HTH La-type RNA-binding domain-containing protein (NCU02720) in Neurospora crassa

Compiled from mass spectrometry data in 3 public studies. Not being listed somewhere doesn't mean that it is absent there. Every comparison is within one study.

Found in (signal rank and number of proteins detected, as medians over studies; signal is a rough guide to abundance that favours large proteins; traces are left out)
  cultured cells — no. 610 of 3200 (2 studies, 450 to 770)
  mycelium — no. 720 of 3600 (1 study)
  conidia — no. 1400 of 3600 (1 study)